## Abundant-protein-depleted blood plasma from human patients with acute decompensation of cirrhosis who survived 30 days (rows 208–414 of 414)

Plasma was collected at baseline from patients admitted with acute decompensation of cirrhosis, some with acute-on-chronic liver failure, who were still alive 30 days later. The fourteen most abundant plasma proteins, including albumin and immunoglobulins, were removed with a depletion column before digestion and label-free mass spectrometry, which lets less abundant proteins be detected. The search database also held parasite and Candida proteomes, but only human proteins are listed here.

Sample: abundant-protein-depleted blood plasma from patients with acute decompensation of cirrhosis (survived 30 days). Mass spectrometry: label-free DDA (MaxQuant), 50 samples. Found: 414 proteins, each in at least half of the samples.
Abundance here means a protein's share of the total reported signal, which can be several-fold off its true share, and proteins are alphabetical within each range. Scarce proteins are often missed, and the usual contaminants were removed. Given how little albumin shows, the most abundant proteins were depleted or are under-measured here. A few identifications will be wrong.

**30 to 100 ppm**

| gene | protein id | protein name |
| --- | --- | --- |
| ACTG1 | P63261 | Actin, cytoplasmic 2 |
| ALDOA/ALDOC | P04075 | Fructose-bisphosphate aldolase A |
| APOC4 | P55056 | Apolipoprotein C-IV |
| BLVRB | P30043 | Flavin reductase (NADPH) |
| BTD | P43251 | Biotinidase |
| CA2 | P00918 | Carbonic anhydrase 2 |
| CD93/PCSK1N | Q9NPY3 | Complement component C1q receptor |
| CDH13 | P55290 | Cadherin-13 |
| CDH6/CDH10/CDH9 | P55285 | Cadherin-6 |
| CHGA | P10645 | Chromogranin-A |
| FBN1 | P35555 | Fibrillin-1 |
| FGL2 | Q14314 | Fibroleukin |
| FLT4 | P35916 | Vascular endothelial growth factor receptor 3 |
| GPX3 | P22352 | Glutathione peroxidase 3 |
| HGFAC | Q04756 | Hepatocyte growth factor activator serine protease |
| HSPA5 | P11021 | Endoplasmic reticulum chaperone BiP |
| IGF2 | P01344 | Insulin-like growth factor 2 |
| IGF2R | P11717 | Cation-independent mannose-6-phosphate receptor |
| IGFBP3 | P17936 | Insulin-like growth factor-binding protein 3 |
| IGHG4 | P01861 | Immunoglobulin heavy constant gamma 4 |
| IGHV3-15/IGHV3-73 | A0A0B4J1V0 | Immunoglobulin heavy variable 3-15 |
| IGHV3-7/IGHV3-21/IGHV3-48/… | P01780 | Immunoglobulin heavy variable 3-7 |
| IGKV2-28/IGKV2D-28/IGKV2-40/… | A0A075B6P5 | Immunoglobulin kappa variable 2-28 |
| IGKV3D-11/IGKV3-11 | A0A0A0MRZ8 | Immunoglobulin kappa variable 3D-11 |
| IGKV4-1 | P06312 | Immunoglobulin kappa variable 4-1 |
| IL6ST | P40189 | Interleukin-6 receptor subunit beta |
| ITGB1 | P05556 | Integrin beta-1 |
| LCAT | P04180 | Phosphatidylcholine-sterol acyltransferase |
| MAN1A1 | P33908 | Mannosyl-oligosaccharide 1,2-alpha-mannosidase IA |
| MINPP1 | Q9UNW1 | Multiple inositol polyphosphate phosphatase 1 |
| MMRN2 | Q9H8L6 | Multimerin-2 |
| NID1 | P14543 | Nidogen-1 |
| OAF | Q86UD1 | Out at first protein homolog |
| OLFM1 | Q99784 | Noelin |
| ORM1 | P02763 | Alpha-1-acid glycoprotein 1 |
| PGK1/PGK2 | P00558 | Phosphoglycerate kinase 1 |
| POSTN | Q15063 | Periostin |
| PRAP1 | Q96NZ9 | Proline-rich acidic protein 1 |
| PROZ | P22891 | Vitamin K-dependent protein Z |
| PTGDS | P41222 | Prostaglandin-H2 D-isomerase |
| PTPRG | P23470 | Receptor-type tyrosine-protein phosphatase gamma |
| S100A8 | P05109 | Protein S100-A8 |
| SPP1 | P10451 | Osteopontin |
| TPM4 | P67936 | Tropomyosin alpha-4 chain |
| VCAN | P13611 | Versican core protein |
| VCL | P18206 | Vinculin |
| YWHAZ | P63104 | 14-3-3 protein zeta/delta |

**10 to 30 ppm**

| gene name | accession | name |
| --- | --- | --- |
| ADAMTS13 | Q76LX8 | A disintegrin and metalloproteinase with thrombospondin motifs 13 |
| ADAMTSL4 | Q6UY14 | ADAMTS-like protein 4 |
| APOD | P05090 | Apolipoprotein D |
| AZGP1 | P25311 | Zinc-alpha-2-glycoprotein |
| CACNA2D1 | P54289 | Voltage-dependent calcium channel subunit alpha-2/delta-1 |
| CALR | P27797 | Calreticulin |
| CDH2 | P19022 | Cadherin-2 |
| CDHR2 | Q9BYE9 | Cadherin-related family member 2 |
| CFHR1 | Q03591 | Complement factor H-related protein 1 |
| CNDP1 | Q96KN2 | Beta-Ala-His dipeptidase |
| COL1A1 | P02452 | Collagen alpha-1(I) chain |
| COLEC10 | Q9Y6Z7 | Collectin-10 |
| CSF1R | P07333 | Macrophage colony-stimulating factor 1 receptor |
| DAG1 | Q14118 | Dystroglycan 1 |
| DPEP2 | Q9H4A9 | Dipeptidase 2 |
| DSC2 | Q02487 | Desmocollin-2 |
| ENO1/ENO3/ENO2 | P06733 | Alpha-enolase |
| FABP4/PMP2 | P15090 | Fatty acid-binding protein, adipocyte |
| FBLN5 | Q9UBX5 | Fibulin-5 |
| FCN2 | Q15485 | Ficolin-2 |
| FERMT3 | Q86UX7 | Fermitin family homolog 3 |
| FSTL1 | Q12841 | Follistatin-related protein 1 |
| GLIPR2 | Q9H4G4 | Golgi-associated plant pathogenesis-related protein 1 |
| GPI | P06744 | Glucose-6-phosphate isomerase |
| GSTO1 | P78417 | Glutathione S-transferase omega-1 |
| HEG1 | Q9ULI3 | Protein HEG homolog 1 |
| HLA-A/HLA-H/HLA-G/… | P04439 | HLA class I histocompatibility antigen, A alpha chain |
| HSPA8 | P11142 | Heat shock cognate 71 kDa protein |
| ICOSLG | O75144 | ICOS ligand |
| IGFBP1 | P08833 | Insulin-like growth factor-binding protein 1 |
| IGKV2-24/IGKV2D-24 | A0A0C4DH68 | Immunoglobulin kappa variable 2-24 |
| IGLV1-47/IGLV1-44 | P01700 | Immunoglobulin lambda variable 1-47 |
| ISLR | O14498 | Immunoglobulin superfamily containing leucine-rich repeat protein |
| LDHA/LDHAL6A/LDHC | P00338 | L-lactate dehydrogenase A chain |
| LTA4H | P09960 | Leukotriene A-4 hydrolase |
| LTBP1 | Q14766 | Latent-transforming growth factor beta-binding protein 1 |
| LYZ | P61626 | Lysozyme C |
| MASP2 | O00187 | Mannan-binding lectin serine protease 2 |
| MMP9 | P14780 | Matrix metalloproteinase-9 |
| MRC1 | P22897 | Macrophage mannose receptor 1 |
| MSN/RDX/EZR | P26038 | Moesin |
| MYL6/MYL6B | P60660 | Myosin light polypeptide 6 |
| NCAM1 | P13591 | Neural cell adhesion molecule 1 |
| NOTCH3 | Q9UM47 | Neurogenic locus notch homolog protein 3 |
| ORM2 | P19652 | Alpha-1-acid glycoprotein 2 |
| PDIA3 | P30101 | Protein disulfide-isomerase A3 |
| PKM/PKLR | P14618 | Pyruvate kinase PKM |
| PLEK | P08567 | Pleckstrin |
| PODXL | O00592 | Podocalyxin |
| SOD1 | P00441 | Superoxide dismutase [Cu-Zn] |
| SPARC | P09486 | SPARC |
| SSC5D | A1L4H1 | Soluble scavenger receptor cysteine-rich domain-containing protein SSC5D |
| TAGLN2/TAGLN3 | P37802 | Transgelin-2 |
| TIMP2 | P16035 | Metalloproteinase inhibitor 2 |
| TKT | P29401 | Transketolase |

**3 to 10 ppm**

| gene | accession | description |
| --- | --- | --- |
| ACTR3/ACTR3C/ACTR3B | P61158 | Actin-related protein 3 |
| ACY1 | Q03154 | Aminoacylase-1 |
| ADAMDEC1 | O15204 | ADAM DEC1 |
| ADGRF5 | Q8IZF2 | Adhesion G protein-coupled receptor F5 |
| ALCAM | Q13740 | CD166 antigen |
| ANGPTL3 | Q9Y5C1 | Angiopoietin-related protein 3 |
| APCS | P02743 | Serum amyloid P-component |
| AXL | P30530 | Tyrosine-protein kinase receptor UFO |
| B4GALT1 | P15291 | Beta-1,4-galactosyltransferase 1 |
| BASP1 | P80723 | Brain acid soluble protein 1 |
| CADM1 | Q9BY67 | Cell adhesion molecule 1 |
| CAP1/CAP2 | Q01518 | Adenylyl cyclase-associated protein 1 |
| CAT | P04040 | Catalase |
| CCL14 | Q16627 | C-C motif chemokine 14 |
| CCL18 | P55774 | C-C motif chemokine 18 |
| CD109 | Q6YHK3 | CD109 antigen |
| CD248 | Q9HCU0 | Endosialin |
| CDH17 | Q12864 | Cadherin-17 |
| CETP | P11597 | Cholesteryl ester transfer protein |
| CFHR2 | P36980 | Complement factor H-related protein 2 |
| CLIC1 | O00299 | Chloride intracellular channel protein 1 |
| COL5A1 | P20908 | Collagen alpha-1(V) chain |
| CORO1A | P31146 | Coronin-1A |
| CRISP3 | P54108 | Cysteine-rich secretory protein 3 |
| CSPG4 | Q6UVK1 | Chondroitin sulfate proteoglycan 4 |
| CST6 | Q15828 | Cystatin-M |
| CTSD | P07339 | Cathepsin D |
| CTSZ | Q9UBR2 | Cathepsin Z |
| DKK3 | Q9UBP4 | Dickkopf-related protein 3 |
| EFEMP2 | O95967 | EGF-containing fibulin-like extracellular matrix protein 2 |
| ENG | P17813 | Endoglin |
| ERAP1 | Q9NZ08 | Endoplasmic reticulum aminopeptidase 1 |
| F7 | P08709 | Coagulation factor VII |
| FBLN2 | P98095 | Fibulin-2 |
| FCGR3B | O75015 | Low affinity immunoglobulin gamma Fc region receptor III-B |
| FGFR1 | P11362 | Fibroblast growth factor receptor 1 |
| FGL1 | Q08830 | Fibrinogen-like protein 1 |
| H4C1 | P62805 | Histone H4 |
| HLA-C | P10321 | HLA class I histocompatibility antigen, C alpha chain |
| HPR | P00739 | Haptoglobin-related protein |
| HSP90AA1/HSP90AA5P | P07900 | Heat shock protein HSP 90-alpha |
| HYOU1 | Q9Y4L1 | Hypoxia up-regulated protein 1 |
| ICAM3 | P32942 | Intercellular adhesion molecule 3 |
| IGF1 | P05019 | Insulin-like growth factor 1 |
| IGLV8-61 | A0A075B6I0 | Immunoglobulin lambda variable 8-61 |
| IL1RAP | Q9NPH3 | Interleukin-1 receptor accessory protein |
| INHBC | P55103 | Inhibin beta C chain |
| ITGA2B | P08514 | Integrin alpha-IIb |
| LDHB | P07195 | L-lactate dehydrogenase B chain |
| LGALS1 | P09382 | Galectin-1 |
| LPA | P08519 | Apolipoprotein(a) |
| LTBP2 | Q14767 | Latent-transforming growth factor beta-binding protein 2 |
| MEGF8 | Q7Z7M0 | Multiple epidermal growth factor-like domains protein 8 |
| NEO1 | Q92859 | Neogenin |
| NOTCH2 | Q04721 | Neurogenic locus notch homolog protein 2 |
| P0DOX3 | P0DOX3 | Immunoglobulin delta heavy chain |
| P4HB | P07237 | Protein disulfide-isomerase |
| PCDH12 | Q9NPG4 | Protocadherin-12 |
| PCSK9 | Q8NBP7 | Proprotein convertase subtilisin/kexin type 9 |
| PDLIM1 | O00151 | PDZ and LIM domain protein 1 |
| PGAM1/PGAM2/PGAM4 | P18669 | Phosphoglycerate mutase 1 |
| PGD | P52209 | 6-phosphogluconate dehydrogenase, decarboxylating |
| PIGR | P01833 | Polymeric immunoglobulin receptor |
| PLXNB1 | O43157 | Plexin-B1 |
| PRDX1 | Q06830 | Peroxiredoxin-1 |
| PRDX6 | P30041 | Peroxiredoxin-6 |
| PRKCSH | P14314 | Glucosidase 2 subunit beta |
| PZP | P20742 | Pregnancy zone protein |
| RARRES2 | Q99969 | Retinoic acid receptor responder protein 2 |
| SCGB1A1 | P11684 | Uteroglobin |
| SEMA4B | Q9NPR2 | Semaphorin-4B |
| SH3BGRL3 | Q9H299 | SH3 domain-binding glutamic acid-rich-like protein 3 |
| SLC38A10 | Q9HBR0 | Solute carrier family 38 member 10 |
| SNED1 | Q8TER0 | Sushi, nidogen and EGF-like domain-containing protein 1 |
| SPINT1 | O43278 | Kunitz-type protease inhibitor 1 |
| TALDO1 | P37837 | Transaldolase |
| TFPI | P10646 | Tissue factor pathway inhibitor |
| THBS2 | P35442 | Thrombospondin-2 |
| TIE1 | P35590 | Tyrosine-protein kinase receptor Tie-1 |
| TMSB10 | P63313 | Thymosin beta-10 |
| TPI1 | P60174 | Triosephosphate isomerase |
| TUBA1B | P68363 | Tubulin alpha-1B chain |
| TUBB/TUBB2B/TUBB2A | P07437 | Tubulin beta chain |
| TXN | P10599 | Thioredoxin |
| WDR1 | O75083 | WD repeat-containing protein 1 |
| YWHAE | P62258 | 14-3-3 protein epsilon |
| YWHAG | P61981 | 14-3-3 protein gamma |
| ZYX | Q15942 | Zyxin |

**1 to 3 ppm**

| gene name | accession | name |
| --- | --- | --- |
| AMY1A/AMY1C/AMY1B/… | P0DUB6 | Alpha-amylase 1A |
| BCHE | P06276 | Cholinesterase |
| CD59 | P13987 | CD59 glycoprotein |
| CPA1 | P15085 | Carboxypeptidase A1 |
| FUCA2 | Q9BTY2 | Plasma alpha-L-fucosidase |
| HAVCR2 | Q8TDQ0 | Hepatitis A virus cellular receptor 2 |
| HSPB1 | P04792 | Heat shock protein beta-1 |
| IGFBP5 | P24593 | Insulin-like growth factor-binding protein 5 |
| LMAN2 | Q12907 | Vesicular integral-membrane protein VIP36 |
| NOTCH1 | P46531 | Neurogenic locus notch homolog protein 1 |
| OGN | P20774 | Mimecan |
| PAPLN | O95428 | Papilin |
| PLA2G7 | Q13093 | Platelet-activating factor acetylhydrolase |
| PTX3 | P26022 | Pentraxin-related protein PTX3 |
| SNCA | P37840 | Alpha-synuclein |
| SRGN | P10124 | Serglycin |
| TGOLN2 | O43493 | Trans-Golgi network integral membrane protein 2 |